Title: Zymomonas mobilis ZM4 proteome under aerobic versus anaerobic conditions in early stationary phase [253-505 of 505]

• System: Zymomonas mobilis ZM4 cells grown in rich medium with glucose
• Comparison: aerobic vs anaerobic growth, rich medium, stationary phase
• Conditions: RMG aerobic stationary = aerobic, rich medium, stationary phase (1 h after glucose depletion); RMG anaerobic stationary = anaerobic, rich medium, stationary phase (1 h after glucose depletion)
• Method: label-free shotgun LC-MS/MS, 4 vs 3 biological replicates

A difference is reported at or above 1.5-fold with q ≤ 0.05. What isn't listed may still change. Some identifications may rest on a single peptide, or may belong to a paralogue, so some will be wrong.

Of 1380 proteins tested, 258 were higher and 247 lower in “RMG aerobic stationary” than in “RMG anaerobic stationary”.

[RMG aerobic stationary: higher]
Hydrolases of the alpha/beta superfamily K06889 (ZMO1579): 2.2-fold, 4/4 agree; CBS domain containing protein (ZMO0073): 2.2-fold, 4/4 agree; ZMOp36x018: 2.1-fold, 4/4 agree; Alcohol dehydrogenase GroES domain protein (ZMO1993): 2.1-fold, 4/4 agree; YfdX protein (ZMO0694): 2.1-fold, 4/4 agree; Heavy metal transport/detoxification protein (ZMO0916): 2.1-fold, 4/4 agree; DUF1318 domain-containing protein (ZMO0666): 2.1-fold, 4/4 agree; ZMO1698: 2.1-fold, 4/4 agree; Extensin family protein (ZMO1680): 2.1-fold, 4/4 agree; 5-bromo-4-chloroindolyl phosphate hydrolysis protein (ZMO1386): 2.1-fold, 4/4 agree.
Protoporphyrinogen IX oxidase (ZMO1997): 2.1-fold, 4/4 agree; C-type lysozyme inhibitor domain-containing protein (ZMO0920): 2.1-fold, 4/4 agree; Endothelin-converting enzyme 1 (ZMO0722): 2-fold, 4/4 agree; ZMO0537: 2-fold, 4/4 agree; GumN family protein (ZMO1447): 2-fold, 4/4 agree; Uncharacterized protein (ZMO0122): 2-fold, 4/4 agree; Uncharacterized protein (ZMO0921): 2-fold, 4/4 agree; Cobaltochelatase subunit CobS (ZMO1544): 2-fold, 4/4 agree; FAD dependent oxidoreductase (ZMO1441): 2-fold, 4/4 agree; ATP-dependent Clp protease proteolytic subunit (clpP): 2-fold, 4/4 agree.
Mammalian cell entry related domain protein (ZMO0926): 2-fold, 4/4 agree; Thioredoxin (ZMO1097): 2-fold, 4/4 agree; ATP-dependent protease subunit HslV (hslV): 2-fold, 4/4 agree; Alpha/beta fold family hydrolase-like protein (ZMO1021): 2-fold, 4/4 agree; FAD linked oxidase domain protein (ZMO1008): 2-fold, 4/4 agree; ZMO0348: 1.9-fold, 4/4 agree; Heat shock protein DnaJ domain protein (ZMO1545): 1.9-fold, 4/4 agree; Catalase (ZMO0918): 1.9-fold, 4/4 agree; Lipopolysaccharide export system protein LptC (ZMO0277): 1.9-fold, 4/4 agree; Glucose-methanol-choline oxidoreductase (ZMO0787): 1.9-fold, 4/4 agree.
Sucrose-6-phosphate hydrolase (sacA): 1.9-fold, 4/4 agree; diguanylate cyclase (ZMO0919): 1.9-fold, 4/4 agree; Uncharacterized protein (ZMO0767): 1.9-fold, 4/4 agree; Short-chain dehydrogenase/reductase SDR (ZMO0341): 1.9-fold, 4/4 agree; ZMO2041: 1.9-fold, 4/4 agree; TPM domain-containing protein (ZMO1042): 1.9-fold, 4/4 agree; Alpha/beta hydrolase fold protein (ZMO1466): 1.9-fold, 4/4 agree; Uncharacterized protein (ZMO1788): 1.9-fold, 4/4 agree; Glutamine cyclotransferase (ZMO1877): 1.9-fold, 4/4 agree; ZMOp33x004: 1.9-fold, 4/4 agree.
Ribonuclease 3 (rnc): 1.8-fold, 4/4 agree; Uncharacterized protein (ZMO0597): 1.8-fold, 4/4 agree; Gluconate 2-dehydrogenase (Acceptor) (ZMO0788): 1.8-fold, 4/4 agree; Flagellin (ZMO0629): 1.8-fold, 4/4 agree; Penicillin-binding protein 1A (ZMO0197): 1.8-fold, 4/4 agree; Ancillary SecYEG translocon subunit/Cell division coordinator CpoB TPR domain-containing protein (ZMO0449): 1.8-fold, 4/4 agree; histidine kinase (ZMO0258): 1.8-fold, 4/4 agree; Bacterioferritin (ZMO1586): 1.8-fold, 4/4 agree; ZMO0003: 1.8-fold, 4/4 agree; 17 kDa surface antigen (ZMO0435): 1.8-fold, 4/4 agree.
ZMO0712: 1.8-fold, 4/4 agree; ZMO1913: 1.8-fold, 4/4 agree; ZMO1096: 1.8-fold, 4/4 agree; Integration host factor subunit beta (ZMO1801): 1.8-fold, 4/4 agree; Ribosomal RNA large subunit methyltransferase H (rlmH): 1.8-fold, 4/4 agree; ABC-type transport auxiliary lipoprotein component domain-containing protein (ZMO1015): 1.8-fold, 4/4 agree; Aldolase (ZMO1875): 1.8-fold, 4/4 agree; Two component, sigma54 specific, transcriptional regulator, Fis family (ZMO1124): 1.8-fold, 4/4 agree; Thioredoxin reductase (ZMO1142): 1.8-fold, 4/4 agree; ABC transporter related protein (ZMO1590): 1.7-fold, 4/4 agree.
Cobaltochelatase subunit CobT (ZMO1543): 1.7-fold, 4/4 agree; Large-conductance mechanosensitive channel (mscL): 1.7-fold, 4/4 agree; Cytoplasmic protein (ZMO1010): 1.7-fold, 4/4 agree; Antibiotic biosynthesis monooxygenase (ZMO1581): 1.7-fold, 4/4 agree; Surface antigen (D15) (ZMO0496): 1.7-fold, 4/4 agree; Uncharacterized protein (ZMO1728): 1.7-fold, 4/4 agree; Lytic murein transglycosylase (ZMO1087): 1.7-fold, 4/4 agree; Beta-lactamase domain protein (ZMO1094): 1.7-fold, 4/4 agree; Parvulin-like PPIase (ZMO1312): 1.7-fold, 4/4 agree; fructose-bisphosphate aldolase (ZMO0179): 1.7-fold, 4/4 agree.
ZMOp32x008: 1.7-fold, 4/4 agree; RpsU-divergently transcribed protein (ZMO0472): 1.7-fold, 4/4 agree; ZMO0589: 1.7-fold, 4/4 agree; Uncharacterized protein (ZMO0175): 1.7-fold, 4/4 agree; ZMOp36x022: 1.7-fold, 4/4 agree; Periplasmic glucan biosynthesis protein MdoG (ZMO0905): 1.7-fold, 4/4 agree; Transcriptional regulator, TetR family (ZMO1547): 1.7-fold, 4/4 agree; SsrA-binding protein (smpB): 1.7-fold, 4/4 agree; ZMO1584: 1.7-fold, 4/4 agree; SnoaL (ZMO0174): 1.7-fold, 4/4 agree.
Sigma54 specific transcriptional acivator, PspF, Fis family (ZMO1061): 1.7-fold, 4/4 agree; Exodeoxyribonuclease III Xth (ZMO1699): 1.7-fold, 4/4 agree; uroporphyrinogen-III C-methyltransferase (ZMO1271): 1.7-fold, 4/4 agree; Deoxyguanosinetriphosphate triphosphohydrolase-like protein (dgtP): 1.7-fold, 4/4 agree; Two component transcriptional regulator, winged helix family (ZMO1322): 1.7-fold, 4/4 agree; Amidohydrolase (ZMO0312): 1.7-fold, 4/4 agree; Efflux transporter, RND family, MFP subunit (ZMO0282): 1.7-fold, 4/4 agree; Phosphomannomutase (ZMO0339): 1.7-fold, 4/4 agree; phosphoserine transaminase (ZMO1684): 1.6-fold, 4/4 agree; histidine kinase (ZMO0480): 1.6-fold, 4/4 agree.
Sulfite reductase [NADPH] hemoprotein beta-component (cysI): 1.6-fold, 4/4 agree; Ppx/GppA phosphatase (ZMO0403): 1.6-fold, 4/4 agree; DUF4062 domain-containing protein (ZMO1966): 1.6-fold, 4/4 agree; Glutathione S-transferase domain protein (ZMO1118): 1.6-fold, 4/4 agree; ZMOp33x003: 1.6-fold, 4/4 agree; Calcium-binding EF-hand-containing protein (ZMO1034): 1.6-fold, 4/4 agree; SapC family protein (ZMO1009): 1.6-fold, 4/4 agree; Two component transcriptional regulator, winged helix family (ZMO1387): 1.6-fold, 4/4 agree; TonB-dependent siderophore receptor (ZMO0188): 1.6-fold, 4/4 agree; Chaperone DnaJ domain protein (ZMO1690): 1.6-fold, 4/4 agree.
P-type Cu(+) transporter (ZMO0915): 1.6-fold, 4/4 agree; Dihydrolipoyllysine-residue acetyltransferase component of pyruvate dehydrogenase complex (pdhC): 1.6-fold, 4/4 agree; Glutathione S-transferase domain protein (ZMO0935): 1.6-fold, 4/4 agree; LPS-assembly lipoprotein (ZMO1434): 1.6-fold, 4/4 agree; Toluene tolerance family protein (ZMO1612): 1.6-fold, 4/4 agree; prephenate dehydratase (ZMO1678): 1.6-fold, 4/4 agree; DUF2066 domain-containing protein (ZMO0710): 1.6-fold, 4/4 agree; CheW protein (ZMO0078): 1.6-fold, 4/4 agree; Fmu (Sun) domain protein (ZMO0017): 1.6-fold, 4/4 agree; PhoH-like protein (ZMO0075): 1.6-fold, 4/4 agree.
Phosphatidylserine decarboxylase proenzyme (psd): 1.6-fold, 4/4 agree; Hopanoid biosynthesis associated protein HpnK (ZMO0974): 1.6-fold, 4/4 agree; Chemotaxis protein CheA (ZMO0083): 1.6-fold, 4/4 agree; Efflux transporter, RND family, MFP subunit (ZMO1529): 1.6-fold, 4/4 agree; D-3-phosphoglycerate dehydrogenase (ZMO1685): 1.5-fold, 4/4 agree; Two component transcriptional regulator, winged helix family (ZMO0257): 1.5-fold, 4/4 agree; N-acetylmuramoyl-L-alanine amidase (ZMO0195): 1.5-fold, 4/4 agree; Cysteine--tRNA ligase (cysS): 1.5-fold, 4/4 agree; Sporulation domain protein (ZMO0844): 1.5-fold, 4/4 agree; DSBA oxidoreductase (ZMO0191): 1.5-fold, 4/4 agree.
Transcriptional regulator, MarR family (ZMO0940): 1.5-fold, 4/4 agree; GTP pyrophosphokinase rsh (ZMO0086): 1.5-fold, 4/4 agree; Membrane bound FAD containing D-sorbitol dehydrogenase (ZMO0786): 1.5-fold, 4/4 agree; Gamma-glutamyl phosphate reductase (proA): 1.5-fold, 4/4 agree; Uncharacterized protein (ZMO1609): 1.5-fold, 4/4 agree; Proteinase inhibitor I42 chagasin domain-containing protein (ZMO1750): 1.5-fold, 4/4 agree; Helicase domain protein (ZMO0219): 1.5-fold, 4/4 agree; Ribosomal silencing factor RsfS (rsfS): 1.5-fold, 4/4 agree; Efflux pump membrane transporter (ZMO0283): 1.5-fold, 4/4 agree; Rap1a immunity protein domain-containing protein (ZMO1660): 1.5-fold, 4/4 agree.
Dihydrolipoyl dehydrogenase (lpd): 1.5-fold, 4/4 agree.

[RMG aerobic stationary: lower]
ZMOp32x034: 1.9-fold, 4/4 agree; ABC transporter related protein (ZMO1355): 1.9-fold, 4/4 agree; Glutamate uptake regulatory protein (grp): 1.9-fold, 4/4 agree; DUF3617 family protein (ZMO1251): 1.9-fold, 4/4 agree; Large ribosomal subunit protein uL10 (rplJ): 1.9-fold, 4/4 agree; Glycosyl transferase family 2 (ZMO0947): 1.8-fold, 4/4 agree; Hopanoid-associated phosphorylase (ZMO0873): 1.8-fold, 2/2 agree; Ferredoxin (ZMO0220): 1.8-fold, 4/4 agree; ZMO1797: 1.8-fold, 4/4 agree; Protein-export protein SecB (secB): 1.8-fold, 4/4 agree; Phosphoglycerate kinase (pgk): 1.8-fold, 4/4 agree.
L-serine dehydratase (ZMO0189): 1.8-fold, 4/4 agree; Ribonuclease HII (rnhB): 1.8-fold, 4/4 agree; H+transporting two-sector ATPase delta/epsilon subunit (ZMO0242): 1.8-fold, 4/4 agree; GCN5-related N-acetyltransferase (ZMO1057): 1.8-fold, 4/4 agree; Glycosyl transferase group 1 (ZMO1232): 1.8-fold, 3/3 agree; histidine kinase (ZMO1962): 1.8-fold, 4/4 agree; DUF177 domain-containing protein (ZMO1909): 1.8-fold, 4/4 agree; ZMO0671: 1.8-fold, 4/4 agree; TonB-dependent receptor (ZMO0979): 1.8-fold, 4/4 agree; MiaB-like tRNA modifying enzyme (ZMO1071): 1.8-fold, 4/4 agree; Diacylglycerol kinase catalytic region (ZMO1391): 1.8-fold, 4/4 agree.
ZMO2031: 1.8-fold, 4/4 agree; Peptidase S10 serine carboxypeptidase (ZMO1291): 1.8-fold, 4/4 agree; ZMO2003: 1.8-fold, 4/4 agree; malate dehydrogenase (oxaloacetate-decarboxylating) (ZMO1955): 1.8-fold, 4/4 agree; Capsule biosynthesis phosphatase (ZMO2017): 1.8-fold, 4/4 agree; Fumarate hydratase class I (ZMO1307): 1.8-fold, 4/4 agree; Metallophosphoesterase (ZMO0131): 1.8-fold, 4/4 agree; Enolase (eno): 1.8-fold, 4/4 agree; Peptidase M28 (ZMO0145): 1.8-fold, 4/4 agree; Glyceraldehyde-3-phosphate dehydrogenase (gap): 1.8-fold, 4/4 agree; Glutathione peroxidase (ZMO1740): 1.8-fold, 4/4 agree.
Peptidase M61 domain protein (ZMO1593): 1.8-fold, 4/4 agree; Uncharacterized protein (ZMO1718): 1.8-fold, 4/4 agree; Phosphoribosylformylglycinamidine synthase subunit PurQ (purQ): 1.8-fold, 4/4 agree; Phosphopantetheine adenylyltransferase (coaD): 1.7-fold, 2/2 agree; N-formylglutamate amidohydrolase (ZMO1181): 1.7-fold, 4/4 agree; Glucose-6-phosphate 1-dehydrogenase (zwf): 1.7-fold, 4/4 agree; Ribosome maturation factor RimP (rimP): 1.7-fold, 4/4 agree; Mg chelatase, subunit ChlI (ZMO1624): 1.7-fold, 4/4 agree; Adenine deaminase (ZMO0971): 1.7-fold, 4/4 agree; Large ribosomal subunit protein uL18 (rplR): 1.7-fold, 4/4 agree; Large ribosomal subunit protein uL30 (rpmD): 1.7-fold, 4/4 agree.
Ketol-acid reductoisomerase (NADP(+)) (ilvC): 1.7-fold, 4/4 agree; ZMO1507: 1.7-fold, 4/4 agree; ZMO1519: 1.7-fold, 4/4 agree; Nitrilase/cyanide hydratase and apolipoprotein N-acyltransferase (ZMO1439): 1.7-fold, 4/4 agree; CobQ/CobB/MinD/ParA nucleotide binding domain-containing protein (ZMO1081): 1.7-fold, 4/4 agree; Uncharacterized RNA methyltransferase ZMO1179 (ZMO1179): 1.7-fold, 4/4 agree; Isochorismatase hydrolase (ZMO0758): 1.7-fold, 4/4 agree; TPR repeat-containing protein (ZMO0757): 1.7-fold, 4/4 agree; Large ribosomal subunit protein uL5 (rplE): 1.7-fold, 4/4 agree; ZMOp32x028: 1.7-fold, 4/4 agree; ZMO0027: 1.7-fold, 4/4 agree.
Aspartate carbamoyltransferase catalytic subunit (pyrB): 1.7-fold, 4/4 agree; Sec-independent protein translocase protein TatA (tatA): 1.7-fold, 4/4 agree; Carbohydrate-selective porin OprB (ZMO1859): 1.7-fold, 3/3 agree; PfkB domain protein (ZMO1895): 1.7-fold, 4/4 agree; ComF family protein (ZMO2015): 1.6-fold, 4/4 agree; Glucose facilitated diffusion protein (glf): 1.6-fold, 4/4 agree; Hopanoid biosynthesis associated glycosyl transferase protein HpnI (ZMO0972): 1.6-fold, 4/4 agree; ZMO0669: 1.6-fold, 4/4 agree; Argininosuccinate synthase (argG): 1.6-fold, 4/4 agree; DUF885 domain-containing protein (ZMO0912): 1.6-fold, 4/4 agree; DNA helicase (ZMO0351): 1.6-fold, 4/4 agree.
Arginine/ornithine succinyltransferase subunit (ZMO0657): 1.6-fold, 4/4 agree; LexA repressor (lexA): 1.6-fold, 3/3 agree; ATP synthase subunit beta (atpD): 1.6-fold, 4/4 agree; Large ribosomal subunit protein bL25 (rplY): 1.6-fold, 4/4 agree; Aspartokinase (ZMO1653): 1.6-fold, 4/4 agree; Methyltransferase (ZMO1005): 1.6-fold, 4/4 agree; ATP synthase subunit alpha (atpA): 1.6-fold, 4/4 agree; Secreted protein (ZMO1976): 1.6-fold, 4/4 agree; ZMO1496: 1.6-fold, 4/4 agree; Transcriptional regulator, ArsR family (ZMO1748): 1.6-fold, 4/4 agree; Peptide deformylase (def): 1.6-fold, 4/4 agree.
Imidazole glycerol phosphate synthase subunit HisF (hisF): 1.6-fold, 4/4 agree; Fructokinase (frk): 1.6-fold, 4/4 agree; Aspartate--tRNA(Asp/Asn) ligase (aspS): 1.6-fold, 4/4 agree; 3'-5' exonuclease (ZMO0278): 1.6-fold, 4/4 agree; Uncharacterized protein (ZMO1468): 1.6-fold, 4/4 agree; Antibiotic biosynthesis monooxygenase (ZMO1779): 1.6-fold, 4/4 agree; Small ribosomal subunit protein uS2 (rpsB): 1.6-fold, 4/4 agree; Cell division protein ZapA (ZMO0173): 1.6-fold, 4/4 agree; ZMO1510: 1.6-fold, 4/4 agree; Acyl carrier protein (acpP): 1.6-fold, 4/4 agree; Uncharacterized protein (ZMO0270): 1.6-fold, 4/4 agree.
1-(5-phosphoribosyl)-5-[(5-phosphoribosylamino)methylideneamino] imidazole-4-carboxamide isomerase (hisA): 1.6-fold, 4/4 agree; histidine kinase (ZMO1105): 1.6-fold, 4/4 agree; Glutamine synthetase (ZMO0493): 1.5-fold, 4/4 agree; Fructose-1,6-bisphosphatase (ZMO0482): 1.5-fold, 4/4 agree; 3-isopropylmalate dehydratase small subunit (leuD): 1.5-fold, 4/4 agree; 3-isopropylmalate dehydratase large subunit (leuC): 1.5-fold, 4/4 agree; Trigger factor (tig): 1.5-fold, 4/4 agree; Uncharacterized protein (ZMO1808): 1.5-fold, 4/4 agree; Mitochondrial processing peptidase-like protein (ZMO1890): 1.5-fold, 4/4 agree; ZMO0411: 1.5-fold, 4/4 agree; ZMO0827: 1.5-fold, 4/4 agree.
Small ribosomal subunit protein bS6 (rpsF): 1.5-fold, 4/4 agree; Large ribosomal subunit protein bL33 (rpmG): 1.5-fold, 4/4 agree; Uncharacterized protein (ZMO0231): 1.5-fold, 3/3 agree; Large ribosomal subunit protein bL9 (rplI): 1.5-fold, 4/4 agree; Aconitate hydratase A (ZMO0543): 1.5-fold, 4/4 agree; Elongation factor Ts (tsf): 1.5-fold, 4/4 agree; Bifunctional protein FolD (folD): 1.5-fold, 4/4 agree; Small ribosomal subunit protein uS13 (rpsM): 1.5-fold, 4/4 agree; ZMOp32x023: 1.5-fold, 4/4 agree; Fmu (Sun) domain protein (ZMO1320): 1.5-fold, 4/4 agree; Alanine--tRNA ligase (alaS): 1.5-fold, 4/4 agree.
Transcriptional regulator, LysR family (ZMO1336): 1.5-fold, 4/4 agree; Polyprenyl synthetase (ZMO0855): 1.5-fold, 4/4 agree; Adenylosuccinate synthetase (purA): 1.5-fold, 4/4 agree; Small ribosomal subunit protein uS11 (rpsK): 1.5-fold, 4/4 agree; Short-chain dehydrogenase/reductase SDR (ZMO0318): 1.5-fold, 4/4 agree; ZMO1996: 1.5-fold, 4/4 agree; Polyprenyl synthetase (ZMO0564): 1.5-fold, 4/4 agree; beta-lactamase (ZMO1967): 1.5-fold, 4/4 agree; Large ribosomal subunit protein bL19 (rplS): 1.5-fold, 4/4 agree; ZMO1912: 1.5-fold, 4/4 agree; Probable branched-chain-amino-acid aminotransferase (ZMO0115): 1.5-fold, 4/4 agree.
Ankyrin (ZMO0035): 1.5-fold, 4/4 agree.